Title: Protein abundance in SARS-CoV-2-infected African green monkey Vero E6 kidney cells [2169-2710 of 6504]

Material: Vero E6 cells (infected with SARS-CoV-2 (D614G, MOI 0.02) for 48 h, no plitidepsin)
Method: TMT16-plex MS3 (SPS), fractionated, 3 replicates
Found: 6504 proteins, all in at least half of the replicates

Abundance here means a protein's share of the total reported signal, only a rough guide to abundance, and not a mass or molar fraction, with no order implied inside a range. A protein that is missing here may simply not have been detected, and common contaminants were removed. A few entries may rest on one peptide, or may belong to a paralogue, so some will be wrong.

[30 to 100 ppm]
AAAS (Aladin)
AARS2 (Alanine--tRNA ligase, mitochondrial)
AASDHPPT (L-aminoadipate-semialdehyde dehydrogenase-phosphopantetheinyl transferase)
AATF (Protein AATF)
ABAT (4-aminobutyrate aminotransferase, mitochondrial)
ABCB7 (Iron-sulfur clusters transporter ABCB7, mitochondrial)
ABHD16A (Phosphatidylserine lipase ABHD16A) from Macaca fascicularis
ABI1 (Abl interactor 1)
ABLIM1 (Actin-binding LIM protein 1)
ACADM (Medium-chain specific acyl-CoA dehydrogenase, mitochondrial)
ACBD6 (Acyl-CoA-binding domain-containing protein 6)
ACSF3 (Malonate--CoA ligase ACSF3, mitochondrial)
ACSS2 (Acetyl-coenzyme A synthetase, cytoplasmic)
ACTR1B (Beta-centractin)
ACYP1 (Acylphosphatase-1)
ADK (Adenosine kinase)
ADSS2 (Adenylosuccinate synthetase isozyme 2)
AKAP13 (A-kinase anchor protein 13)
AKT2 (RAC-beta serine/threonine-protein kinase)
ANK2 (Ankyrin-2)
ANK3 (Ankyrin-3)
ANKHD1 (Ankyrin repeat and KH domain-containing protein 1)
ANKMY2 (Ankyrin repeat and MYND domain-containing protein 2)
ANKRD50 (Ankyrin repeat domain-containing protein 50)
ANLN (Anillin)
AP3S1 (AP-3 complex subunit sigma-1)
AP4E1 (AP-4 complex subunit epsilon-1)
APPL1 (DCC-interacting protein 13-alpha)
ARF5 (ADP-ribosylation factor 5)
ARF6 (ADP-ribosylation factor 6)
ARFGAP1 (ADP-ribosylation factor GTPase-activating protein 1)
ARHGAP10 (Rho GTPase-activating protein 10)
ARHGAP17 (Rho GTPase-activating protein 17)
ARHGAP5 (Rho GTPase-activating protein 5)
ARHGEF10 (Rho guanine nucleotide exchange factor 10)
ARHGEF5 (Rho guanine nucleotide exchange factor 5)
ARID2 (AT-rich interactive domain-containing protein 2)
ARMCX3 (Armadillo repeat-containing X-linked protein 3) from Pongo abelii
ARPC1A (Actin-related protein 2/3 complex subunit 1A)
ARPC3 (Actin-related protein 2/3 complex subunit 3)
ATM (Serine-protein kinase ATM)
ATP2B4 (Plasma membrane calcium-transporting ATPase 4)
ATP5PF (ATP synthase peripheral stalk subunit F6, mitochondrial)
ATP6V0D1 (V-type proton ATPase subunit d 1)
ATP6V1F (V-type proton ATPase subunit F)
B3GLCT (Beta-1,3-glucosyltransferase)
BAG5 (BAG family molecular chaperone regulator 5)
BAZ1A (Bromodomain adjacent to zinc finger domain protein 1A)
BCAR1 (Breast cancer anti-estrogen resistance protein 1)
BCL10 (B-cell lymphoma/leukemia 10)
BLTP3A (Bridge-like lipid transfer protein family member 3A)
BLTP3B (Bridge-like lipid transfer protein family member 3B)
BMPR2 (Bone morphogenetic protein receptor type-2)
BNIP1 (Vesicle transport protein SEC20)
BRD3 (Bromodomain-containing protein 3)
BUB1B (Mitotic checkpoint serine/threonine-protein kinase BUB1 beta)
C11orf98 (Uncharacterized protein C11orf98)
CAMSAP2 (Calmodulin-regulated spectrin-associated protein 2)
CAMSAP3 (Calmodulin-regulated spectrin-associated protein 3)
CASKIN2 (Caskin-2)
CAV1 (Caveolin-1) from Chlorocebus sabaeus
CBX1 (Chromobox protein homolog 1)
CCDC134 (Coiled-coil domain-containing protein 134)
CCDC22 (Coiled-coil domain-containing protein 22)
CCNT1 (Cyclin-T1)
CCZ1/CCZ1B (Vacuolar fusion protein CCZ1 homolog)
CD109 (CD109 antigen)
CDC40 (Pre-mRNA-processing factor 17)
CDC73 (Parafibromin)
CDK17 (Cyclin-dependent kinase 17)
CENPV (Centromere protein V)
CEP131 (Centrosomal protein of 131 kDa)
CEP170B (Centrosomal protein of 170 kDa protein B)
CETN2 (Centrin-2)
CGNL1 (Cingulin-like protein 1)
CHAF1A (Chromatin assembly factor 1 subunit A)
CHD1L (Chromodomain-helicase-DNA-binding protein 1-like)
CHD2 (Chromodomain-helicase-DNA-binding protein 2)
CHD3 (Chromodomain-helicase-DNA-binding protein 3)
CHMP6 (Charged multivesicular body protein 6)
CHTF18 (Chromosome transmission fidelity protein 18 homolog)
CHTOP (Chromatin target of PRMT1 protein)
CHUK (Inhibitor of nuclear factor kappa-B kinase subunit alpha)
CIAPIN1 (Anamorsin)
CISD3 (CDGSH iron-sulfur domain-containing protein 3, mitochondrial)
CIT (Citron Rho-interacting kinase)
CLNS1A (Methylosome subunit pICln)
CLP1 (Polyribonucleotide 5'-hydroxyl-kinase Clp1)
CMAS (N-acylneuraminate cytidylyltransferase)
CMTR1 (Cap-specific mRNA (nucleoside-2'-O-)-methyltransferase 1)
CNOT10 (CCR4-NOT transcription complex subunit 10)
CNOT3 (CCR4-NOT transcription complex subunit 3)
CNPY3 (Protein canopy homolog 3)
COA7 (Cytochrome c oxidase assembly factor 7)
COBLL1 (Cordon-bleu protein-like 1)
COG2 (Conserved oligomeric Golgi complex subunit 2)
COG7 (Conserved oligomeric Golgi complex subunit 7)
COX4I1 (Cytochrome c oxidase subunit 4 isoform 1, mitochondrial) from Theropithecus gelada
CPNE3 (Copine-3)
CPPED1 (Serine/threonine-protein phosphatase CPPED1) from Pongo abelii
CPSF2 (Cleavage and polyadenylation specificity factor subunit 2)
CPSF4 (Cleavage and polyadenylation specificity factor subunit 4)
CPT1A (Carnitine O-palmitoyltransferase 1, liver isoform)
CRLF3 (Cytokine receptor-like factor 3)
CSRP1 (Cysteine and glycine-rich protein 1)
CTBP2 (C-terminal-binding protein 2)
CTDSPL2 (CTD small phosphatase-like protein 2)
CTSB (Cathepsin B) from Macaca fascicularis
CYB5R1 (NADH-cytochrome b5 reductase 1)
CYCS (Cytochrome c) from Gorilla gorilla
CYP20A1 (Cytochrome P450 20A1)
CYP51A1 (Lanosterol 14-alpha demethylase) from Macaca fascicularis
DAG1 (Dystroglycan 1)
DAPK1 (Death-associated protein kinase 1)
DARS1 (Aspartate--tRNA ligase, cytoplasmic)
DBR1 (Lariat debranching enzyme)
DCTN4 (Dynactin subunit 4)
DCTN5 (Dynactin subunit 5)
DDX31 (ATP-dependent DNA helicase DDX31)
DDX50 (ATP-dependent RNA helicase DDX50)
DENND1A (DENN domain-containing protein 1A)
DHRS11 (Dehydrogenase/reductase SDR family member 11)
DHX33 (ATP-dependent RNA helicase DHX33)
DHX57 (Putative ATP-dependent RNA helicase DHX57)
DHX8 (ATP-dependent RNA helicase DHX8)
DIAPH3 (Protein diaphanous homolog 3)
DLAT (Dihydrolipoyllysine-residue acetyltransferase component of pyruvate dehydrogenase complex, mitochondrial)
DMAP1 (DNA methyltransferase 1-associated protein 1)
DNAJC11 (DnaJ homolog subfamily C member 11) from Pongo abelii
DPCD (Protein DPCD)
DUS3L (tRNA-dihydrouridine(47) synthase [NAD(P)(+)]-like)
DYNC1I2 (Cytoplasmic dynein 1 intermediate chain 2)
ECE1 (Endothelin-converting enzyme 1)
ECH1 (Delta(3,5)-Delta(2,4)-dienoyl-CoA isomerase, mitochondrial)
EGLN1 (Egl nine homolog 1)
EHBP1L1 (EH domain-binding protein 1-like protein 1)
EHHADH (Peroxisomal bifunctional enzyme)
EHMT1 (Histone-lysine N-methyltransferase EHMT1)
EHMT2 (Histone-lysine N-methyltransferase EHMT2)
EIF1 (Eukaryotic translation initiation factor 1)
EIF2B2 (Translation initiation factor eIF2B subunit beta)
EIF3M (Eukaryotic translation initiation factor 3 subunit M)
EIF4E (Eukaryotic translation initiation factor 4E)
ELAC2 (Zinc phosphodiesterase ELAC protein 2) from Macaca fascicularis
ELOA (Elongin-A)
ELP3 (Elongator complex protein 3)
ENSA (Alpha-endosulfine)
EP400 (E1A-binding protein p400)
EPN1 (Epsin-1)
ERCC6L (DNA excision repair protein ERCC-6-like)
ESF1 (ESF1 homolog)
ETHE1 (Persulfide dioxygenase ETHE1, mitochondrial)
EXOC2 (Exocyst complex component 2)
EXOC4 (Exocyst complex component 4)
EXOSC2 (Exosome complex component RRP4)
EXOSC8 (Exosome complex component RRP43)
EXOSC9 (Exosome complex component RRP45)
F8A1 (40-kDa huntingtin-associated protein)
FADS1 (Acyl-CoA (8-3)-desaturase)
FAF2 (FAS-associated factor 2)
FAM107B (Protein FAM107B)
FAM162A (Protein FAM162A)
FAM3C (Protein FAM3C)
FANCI (Fanconi anemia group I protein)
FASTKD5 (FAST kinase domain-containing protein 5, mitochondrial) from Macaca fascicularis
FCHO2 (F-BAR domain only protein 2)
FHOD1 (FH1/FH2 domain-containing protein 1)
FKBP11 (Peptidyl-prolyl cis-trans isomerase FKBP11)
FKBP1A (Peptidyl-prolyl cis-trans isomerase FKBP1A)
FNDC3A (Fibronectin type-III domain-containing protein 3A) from Pongo abelii
FRMD4B (FERM domain-containing protein 4B)
FSD1 (Fibronectin type III and SPRY domain-containing protein 1) from Macaca fascicularis
FTO (Alpha-ketoglutarate-dependent dioxygenase FTO)
FXN (Frataxin, mitochondrial) from Macaca fascicularis
GAB1 (GRB2-associated-binding protein 1)
GABARAP (Gamma-aminobutyric acid receptor-associated protein)
GAR1 (H/ACA ribonucleoprotein complex subunit 1)
GCLC (Glutamate--cysteine ligase catalytic subunit)
GDAP1 (Ganglioside-induced differentiation-associated protein 1)
GEMIN4 (Gem-associated protein 4)
GGCX (Vitamin K-dependent gamma-carboxylase)
GGPS1 (Geranylgeranyl pyrophosphate synthase)
GINS3 (DNA replication complex GINS protein PSF3)
GIT2 (ARF GTPase-activating protein GIT2)
GNAI1 (Guanine nucleotide-binding protein G(i) subunit alpha-1)
GNAI3 (Guanine nucleotide-binding protein G(i) subunit alpha-3)
GNL3L (Guanine nucleotide-binding protein-like 3-like protein)
GNPAT (Dihydroxyacetone phosphate acyltransferase)
GNS (N-acetylglucosamine-6-sulfatase)
GOLM1 (Golgi membrane protein 1)
GORASP2 (Golgi reassembly-stacking protein 2)
GPAT3 (Glycerol-3-phosphate acyltransferase 3)
GPATCH1 (G patch domain-containing protein 1)
GPD1L (Glycerol-3-phosphate dehydrogenase 1-like protein)
GRHPR (Glyoxylate reductase/hydroxypyruvate reductase)
GRIPAP1 (GRIP1-associated protein 1)
GRK2 (Beta-adrenergic receptor kinase 1)
GRWD1 (Glutamate-rich WD repeat-containing protein 1)
GTF2E2 (Transcription initiation factor IIE subunit beta)
GTF3C3 (General transcription factor 3C polypeptide 3)
H1-2 (Histone H1.2)
H1-3 (Histone H1.3)
HACD3 (Very-long-chain (3R)-3-hydroxyacyl-CoA dehydratase 3)
HAT1 (Histone acetyltransferase type B catalytic subunit)
HDGFL3 (Hepatoma-derived growth factor-related protein 3)
HELZ (Probable helicase with zinc finger domain)
HEXIM1 (Protein HEXIM1)
HIBCH (3-hydroxyisobutyryl-CoA hydrolase, mitochondrial)
HM13 (Signal peptide peptidase)
HNF1B (Hepatocyte nuclear factor 1-beta)
HNRNPH2 (Heterogeneous nuclear ribonucleoprotein H2)
HTRA1 (Serine protease HTRA1)
HTRA2 (Serine protease HTRA2, mitochondrial)
IBTK (Inhibitor of Bruton tyrosine kinase)
IFRD1 (Interferon-related developmental regulator 1)
IFT122 (Intraflagellar transport protein 122 homolog)
IFT140 (Intraflagellar transport protein 140 homolog)
IFT172 (Intraflagellar transport protein 172 homolog)
IGBP1 (Immunoglobulin-binding protein 1)
IMP4 (U3 small nucleolar ribonucleoprotein protein IMP4)
INPP5B (Type II inositol 1,4,5-trisphosphate 5-phosphatase)
INPPL1 (Phosphatidylinositol 3,4,5-trisphosphate 5-phosphatase 2)
IRF2BP2 (Interferon regulatory factor 2-binding protein 2)
IRS2 (Insulin receptor substrate 2)
ISG20L2 (Interferon-stimulated 20 kDa exonuclease-like 2)
ISY1 (Pre-mRNA-splicing factor ISY1 homolog)
ITGA2 (Integrin alpha-2)
IVNS1ABP (Influenza virus NS1A-binding protein)
JAK1 (Tyrosine-protein kinase JAK1)
JPH1 (Junctophilin-1)
KANK2 (KN motif and ankyrin repeat domain-containing protein 2)
KGD4 (Alpha-ketoglutarate dehydrogenase component 4)
KIF1C (Kinesin-like protein KIF1C)
KIF3C (Kinesin-like protein KIF3C)
KIF4A (Chromosome-associated kinesin KIF4A)
KNOP1 (Lysine-rich nucleolar protein 1)
KRTCAP2 (Dolichyl-diphosphooligosaccharide--protein glycosyltransferase subunit KCP2)
LAMA5 (Laminin subunit alpha-5)
LAMTOR2 (Ragulator complex protein LAMTOR2)
LARS1 (Leucine--tRNA ligase, cytoplasmic)
LEMD2 (LEM domain-containing protein 2)
LGALS2 (Galectin-2)
LGALSL (Galectin-related protein)
LGMN (Legumain)
LIMCH1 (LIM and calponin homology domains-containing protein 1)
LIPE (Hormone-sensitive lipase)
LTV1 (Protein LTV1 homolog) from Pongo abelii
LUC7L (Putative RNA-binding protein Luc7-like 1)
M6PR (Cation-dependent mannose-6-phosphate receptor)
MAGED2 (Melanoma-associated antigen D2)
MAIP1 (m-AAA protease-interacting protein 1, mitochondrial)
MAN1A2 (Mannosyl-oligosaccharide 1,2-alpha-mannosidase IB)
MARCKS (Myristoylated alanine-rich C-kinase substrate)
MARK2 (Serine/threonine-protein kinase MARK2)
MDP1 (Magnesium-dependent phosphatase 1)
MED1 (Mediator of RNA polymerase II transcription subunit 1)
MED12 (Mediator of RNA polymerase II transcription subunit 12)
MED23 (Mediator of RNA polymerase II transcription subunit 23)
MEMO1 (Protein MEMO1)
MEPCE (7SK snRNA methylphosphate capping enzyme)
MESD (LRP chaperone MESD)
MIB1 (E3 ubiquitin-protein ligase MIB1)
MICOS13 (MICOS complex subunit MIC13)
MINPP1 (Multiple inositol polyphosphate phosphatase 1)
MLH1 (DNA mismatch repair protein Mlh1)
MMS19 (MMS19 nucleotide excision repair protein homolog)
MMUT (Methylmalonyl-CoA mutase, mitochondrial) from Macaca fascicularis
MON2 (Protein MON2 homolog)
MPV17 (Mitochondrial inner membrane protein Mpv17)
MRPL15 (Large ribosomal subunit protein uL15m)
MRPL22 (Large ribosomal subunit protein uL22m)
MRPL24 (Large ribosomal subunit protein uL24m)
MRPL37 (Large ribosomal subunit protein mL37)
MRPL49 (Large ribosomal subunit protein mL49)
MRPS27 (Small ribosomal subunit protein mS27)
MRPS28 (Small ribosomal subunit protein bS1m)
MRPS31 (Small ribosomal subunit protein mS31)
MTCH2 (Mitochondrial carrier homolog 2)
MTHFR (Methylenetetrahydrofolate reductase (NADPH))
NADK2 (NAD kinase 2, mitochondrial)
NANS (N-acetylneuraminate-9-phosphate synthase)
NARS2 (Asparaginyl-tRNA synthetase)
NAXE (NAD(P)H-hydrate epimerase)
NBEAL1 (Neurobeachin-like protein 1)
NCBP3 (Nuclear cap-binding protein subunit 3)
NDUFAB1 (Acyl carrier protein, mitochondrial) from Pongo pygmaeus
NDUFS2 (NADH dehydrogenase [ubiquinone] iron-sulfur protein 2, mitochondrial) from Gorilla gorilla
NDUFV1 (NADH dehydrogenase [ubiquinone] flavoprotein 1, mitochondrial) from Pan troglodytes
NELFE (Negative elongation factor E)
NFRKB (Nuclear factor related to kappa-B-binding protein)
NFS1 (Cysteine desulfurase)
NFYC (Nuclear transcription factor Y subunit gamma)
NGDN (Neuroguidin)
NGLY1 (Peptide-N(4)-(N-acetyl-beta-glucosaminyl)asparagine amidase) from Macaca fascicularis
NHERF2 (Na(+)/H(+) exchange regulatory cofactor NHE-RF2)
NHP2 (H/ACA ribonucleoprotein complex subunit 2)
NHS (Actin remodeling regulator NHS)
NMD3 (60S ribosomal export protein NMD3) from Pongo abelii
NMT2 (Glycylpeptide N-tetradecanoyltransferase 2)
NOM1 (Nucleolar MIF4G domain-containing protein 1)
NOP16 (Nucleolar protein 16)
NOTCH2 (Neurogenic locus notch homolog protein 2)
NQO1 (NAD(P)H dehydrogenase [quinone] 1) from Pongo abelii
NRDE2 (Nuclear exosome regulator NRDE2)
NT5DC1 (5'-nucleotidase domain-containing protein 1)
NT5DC2 (5'-nucleotidase domain-containing protein 2)
NUB1 (NEDD8 ultimate buster 1)
NUDCD2 (NudC domain-containing protein 2)
NUDCD3 (NudC domain-containing protein 3) from Pongo abelii
NUDT21 (Cleavage and polyadenylation specificity factor subunit 5)
NUP58 (Nucleoporin p58/p45)
OBSL1 (Obscurin-like protein 1)
OCIAD2 (OCIA domain-containing protein 2)
OSBPL11 (Oxysterol-binding protein-related protein 11)
OTULIN (Ubiquitin thioesterase otulin)
P4HB (Protein disulfide-isomerase)
PABPN1 (Polyadenylate-binding protein 2)
PACSIN3 (Protein kinase C and casein kinase substrate in neurons protein 3)
PAF1 (RNA polymerase II-associated factor 1 homolog)
PAK1 (Serine/threonine-protein kinase PAK 1)
PALM2AKAP2 (PALM2-AKAP2 fusion protein)
PARD6B (Partitioning defective 6 homolog beta)
PARP12 (Protein mono-ADP-ribosyltransferase PARP12)
PARP3 (Protein mono-ADP-ribosyltransferase PARP3)
PARP9 (Protein mono-ADP-ribosyltransferase PARP9)
PATJ (InaD-like protein)
PATL1 (Protein PAT1 homolog 1)
PAWR (PRKC apoptosis WT1 regulator protein)
PBK (Lymphokine-activated killer T-cell-originated protein kinase)
PBLD (Phenazine biosynthesis-like domain-containing protein) from Pongo abelii
PCNP (PEST proteolytic signal-containing nuclear protein)
PDCD10 (Programmed cell death protein 10)
PDCD5 (Programmed cell death protein 5)
PDCD6 (Programmed cell death protein 6)
PDLIM4 (PDZ and LIM domain protein 4)
PDP1 ([Pyruvate dehydrogenase [acetyl-transferring]]-phosphatase 1, mitochondrial)
PDZK1 (Na(+)/H(+) exchange regulatory cofactor NHE-RF3)
PEG10 (Retrotransposon-derived protein PEG10)
PEX1 (Peroxisomal ATPase PEX1)
PEX14 (Peroxisomal membrane protein PEX14)
PEX19 (Peroxisomal biogenesis factor 19)
PFDN5 (Prefoldin subunit 5)
PFKFB3 (6-phosphofructo-2-kinase/fructose-2,6-bisphosphatase 3)
PGGT1B (Geranylgeranyl transferase type-1 subunit beta)
PGRMC1 (Membrane-associated progesterone receptor component 1)
PHACTR4 (Phosphatase and actin regulator 4) from Pongo abelii
PHF14 (PHD finger protein 14)
PHF2 (Lysine-specific demethylase PHF2)
PHKG2 (Phosphorylase b kinase gamma catalytic chain, liver/testis isoform)
PIGS (GPI-anchor transamidase component PIGS)
PIK3R2 (Phosphatidylinositol 3-kinase regulatory subunit beta)
PIR (Pirin)
PLK1 (Serine/threonine-protein kinase PLK1)
PLXDC2 (Plexin domain-containing protein 2)
PLXNA1 (Plexin-A1)
POFUT2 (GDP-fucose protein O-fucosyltransferase 2)
POLR1G (DNA-directed RNA polymerase I subunit RPA34)
POLR2E (DNA-directed RNA polymerases I, II, and III subunit RPABC1) from Pongo abelii
PPFIA1 (Liprin-alpha-1)
PPHLN1 (Periphilin-1)
PPIG (Peptidyl-prolyl cis-trans isomerase G)
PPME1 (Protein phosphatase methylesterase 1)
PPP1R12C (Protein phosphatase 1 regulatory subunit 12C)
PPP1R8 (Nuclear inhibitor of protein phosphatase 1)
PPP1R9B (Neurabin-2)
PPP2R2A (Serine/threonine-protein phosphatase 2A 55 kDa regulatory subunit B alpha isoform)
PPP4C (Serine/threonine-protein phosphatase 4 catalytic subunit)
PPP4R2 (Serine/threonine-protein phosphatase 4 regulatory subunit 2)
PRIM2 (DNA primase large subunit)
PRKAG1 (5'-AMP-activated protein kinase subunit gamma-1)
PRKCI (Protein kinase C iota type)
PRKRIP1 (PRKR-interacting protein 1)
PRMT9 (Protein arginine N-methyltransferase 9)
PRPF39 (Pre-mRNA-processing factor 39)
PSMB8 (Proteasome subunit beta type-8)
PSMD9 (26S proteasome non-ATPase regulatory subunit 9)
PSMF1 (Proteasome inhibitor PI31 subunit)
PTK7 (Inactive tyrosine-protein kinase 7)
PTPA (Serine/threonine-protein phosphatase 2A activator)
PTPN12 (Tyrosine-protein phosphatase non-receptor type 12)
PTPN2 (Tyrosine-protein phosphatase non-receptor type 2)
PTRHD1 (Putative peptidyl-tRNA hydrolase PTRHD1)
PUM1 (Pumilio homolog 1)
PUSL1 (tRNA pseudouridine synthase-like 1)
QKI (KH domain-containing RNA-binding protein QKI)
QSOX2 (Sulfhydryl oxidase 2)
RAB11FIP1 (Rab11 family-interacting protein 1)
RAB21 (Ras-related protein Rab-21)
RAB27B (Ras-related protein Rab-27B)
RAB29 (Ras-related protein Rab-7L1)
RAB34 (Ras-related protein Rab-34)
RACGAP1 (Rac GTPase-activating protein 1)
RAD23A (UV excision repair protein RAD23 homolog A)
RANBP6 (Ran-binding protein 6)
RARS2 (Probable arginine--tRNA ligase, mitochondrial)
RASA2 (Ras GTPase-activating protein 2)
RBM47 (RNA-binding protein 47)
RBM5 (RNA-binding protein 5)
RBM6 (RNA-binding protein 6)
RBM8A (RNA-binding protein 8A)
RBMS1 (RNA-binding motif, single-stranded-interacting protein 1)
RBPMS (RNA-binding protein with multiple splicing)
RCOR1 (REST corepressor 1)
RDH13 (Retinol dehydrogenase 13)
RELN (Reelin)
REPIN1 (DNA-binding protein REPIN1)
REPS1 (RalBP1-associated Eps domain-containing protein 1)
REXO4 (RNA exonuclease 4)
RHOG (Rho-related GTP-binding protein RhoG)
RIDA (2-iminobutanoate/2-iminopropanoate deaminase)
RIOK1 (Serine/threonine-protein kinase RIO1)
RPF2 (Ribosome production factor 2 homolog)
RPL22 (Large ribosomal subunit protein eL22)
RPL35 (Large ribosomal subunit protein uL29)
RPS15 (Small ribosomal subunit protein uS19)
RPS6KA5 (Ribosomal protein S6 kinase alpha-5)
RRP9 (U3 small nucleolar RNA-interacting protein 2)
RTCA (RNA 3'-terminal phosphate cyclase) from Macaca fascicularis
SAP30BP (SAP30-binding protein)
SARNP (SAP domain-containing ribonucleoprotein)
SARS2 (Serine--tRNA ligase, mitochondrial)
SBNO1 (Protein strawberry notch homolog 1)
SCAF4 (SR-related and CTD-associated factor 4)
SCAMP3 (Secretory carrier-associated membrane protein 3)
SCCPDH (Saccharopine dehydrogenase-like oxidoreductase)
SCFD1 (Sec1 family domain-containing protein 1)
SEH1L (Nucleoporin SEH1)
SENP3 (Sentrin-specific protease 3)
SEPTIN8 (Septin-8)
SETD2 (Histone-lysine N-methyltransferase SETD2)
SF3A2 (Splicing factor 3A subunit 2)
SHROOM2 (Protein Shroom2)
SKIC3 (Superkiller complex protein 3)
SLC30A5 (Proton-coupled zinc antiporter SLC30A5)
SLC35B2 (Adenosine 3'-phospho 5'-phosphosulfate transporter 1)
SLC38A1 (Sodium-coupled neutral amino acid symporter 1)
SLCO4A1 (Solute carrier organic anion transporter family member 4A1)
SMAD4 (Mothers against decapentaplegic homolog 4)
SMAP (Small acidic protein)
SMARCE1 (SWI/SNF-related matrix-associated actin-dependent regulator of chromatin subfamily E member 1)
SMG6 (Telomerase-binding protein EST1A) from Pongo abelii
SMPD4 (Sphingomyelin phosphodiesterase 4)
SNCA (Alpha-synuclein) from Erythrocebus patas
SNRK (SNF-related serine/threonine-protein kinase)
SNRPB2 (U2 small nuclear ribonucleoprotein B'')
SNRPD1 (Small nuclear ribonucleoprotein Sm D1)
SPAST (Spastin)
SPATA20 (Spermatogenesis-associated protein 20)
SPCS3 (Signal peptidase complex subunit 3)
SRSF10 (Serine/arginine-rich splicing factor 10)
STRBP (Spermatid perinuclear RNA-binding protein)
STRN4 (Striatin-4)
SUGP1 (SURP and G-patch domain-containing protein 1)
SUN1 (SUN domain-containing protein 1)
SUN2 (SUN domain-containing protein 2)
SUZ12 (Polycomb protein SUZ12)
SYNE1 (Nesprin-1)
SYNPO (Synaptopodin)
TAF2 (Transcription initiation factor TFIID subunit 2)
TAF6 (Transcription initiation factor TFIID subunit 6)
TANGO6 (Transport and Golgi organization protein 6 homolog)
TBC1D2 (TBC1 domain family member 2A)
TBC1D4 (TBC1 domain family member 4)
TBK1 (Serine/threonine-protein kinase TBK1)
THOC6 (THO complex subunit 6)
THOC7 (THO complex subunit 7)
TIGAR (Fructose-2,6-bisphosphatase TIGAR)
TINAGL1 (Tubulointerstitial nephritis antigen-like)
TIPRL (TIP41-like protein)
TK1 (Thymidine kinase, cytosolic)
TMEM205 (Transmembrane protein 205)
TMOD2 (Tropomodulin-2)
TMX1 (Thioredoxin-related transmembrane protein 1)
TOM1L1 (TOM1-like protein 1)
TP53INP2 (Tumor protein p53-inducible nuclear protein 2)
TRAM1 (Translocating chain-associated membrane protein 1)
TRAPPC12 (Trafficking protein particle complex subunit 12)
TRAPPC9 (Trafficking protein particle complex subunit 9)
TRIM21 (E3 ubiquitin-protein ligase TRIM21)
TRIM47 (E3 ubiquitin-protein ligase TRIM47)
TRMT10C (tRNA methyltransferase 10 homolog C)
TRMT5 (tRNA (guanine(37)-N(1))-methyltransferase) from Macaca mulatta
TRUB1 (Pseudouridylate synthase TRUB1)
TSPO (Translocator protein)
TTC4 (Tetratricopeptide repeat protein 4)
TTF2 (Transcription termination factor 2)
TUBA1C (Tubulin alpha-1C chain)
TXLNG (Gamma-taxilin)
UAP1L1 (UDP-N-acetylhexosamine pyrophosphorylase-like protein 1)
UBASH3B (Ubiquitin-associated and SH3 domain-containing protein B)
UBE2C (Ubiquitin-conjugating enzyme E2 C) from Macaca fascicularis
UBQLN1 (Ubiquilin-1)
UBR1 (E3 ubiquitin-protein ligase UBR1)
UBXN1 (UBX domain-containing protein 1)
UHRF1 (E3 ubiquitin-protein ligase UHRF1)
UHRF2 (E3 ubiquitin-protein ligase UHRF2)
USP3 (Ubiquitin carboxyl-terminal hydrolase 3)
USP48 (Ubiquitin carboxyl-terminal hydrolase 48)
UTP14A (U3 small nucleolar RNA-associated protein 14 homolog A)
UTP4 (U3 small nucleolar RNA-associated protein 4 homolog)
VAMP8 (Vesicle-associated membrane protein 8)
VAV2 (Guanine nucleotide exchange factor VAV2)
VBP1 (Prefoldin subunit 3)
VCPIP1 (Deubiquitinating protein VCPIP1)
VPS11 (Vacuolar protein sorting-associated protein 11 homolog)
VPS13A (Intermembrane lipid transfer protein VPS13A)
VPS13D (Intermembrane lipid transfer protein VPS13D)
VPS18 (Vacuolar protein sorting-associated protein 18 homolog)
VPS33A (Vacuolar protein sorting-associated protein 33A)
VPS33B (Vacuolar protein sorting-associated protein 33B)
VPS35L (VPS35 endosomal protein-sorting factor-like) from Pongo abelii
VPS45 (Vacuolar protein sorting-associated protein 45)
VPS52 (Vacuolar protein sorting-associated protein 52 homolog)
WASH2P/WASH3P (WAS protein family homolog 2)
WDFY3 (WD repeat and FYVE domain-containing protein 3)
WDR18 (WD repeat-containing protein 18)
WDR19 (WD repeat-containing protein 19)
WDR26 (WD repeat-containing protein 26)
WDR3 (WD repeat-containing protein 3)
WDR75 (WD repeat-containing protein 75)
WDR76 (WD repeat-containing protein 76) from Papio anubis
WDR77 (Methylosome protein WDR77)
WDR81 (WD repeat-containing protein 81)
WIPI2 (WD repeat domain phosphoinositide-interacting protein 2)
WNK1 (Serine/threonine-protein kinase WNK1)
XPNPEP3 (Xaa-Pro aminopeptidase 3) from Pongo abelii
XRCC1 (DNA repair protein XRCC1)
YBX3 (Y-box-binding protein 3)
YTHDC2 (3'-5' RNA helicase YTHDC2)
YTHDF3 (YTH domain-containing family protein 3)
YY1 (Transcriptional repressor protein YY1)
ZC3H13 (Zinc finger CCCH domain-containing protein 13)
ZC3H18 (Zinc finger CCCH domain-containing protein 18)
ZC3HAV1L (Zinc finger CCCH-type antiviral protein 1-like)
ZFC3H1 (Zinc finger C3H1 domain-containing protein)
ZMAT2 (Zinc finger matrin-type protein 2)
ZMYM4 (Zinc finger MYM-type protein 4)
ZNF24 (Zinc finger protein 24) from Pan paniscus
ZNF512 (Zinc finger protein 512) from Macaca fascicularis
ZNFX1 (NFX1-type zinc finger-containing protein 1)
ZRANB2 (Zinc finger Ran-binding domain-containing protein 2)
ZZEF1 (Zinc finger ZZ-type and EF-hand domain-containing protein 1)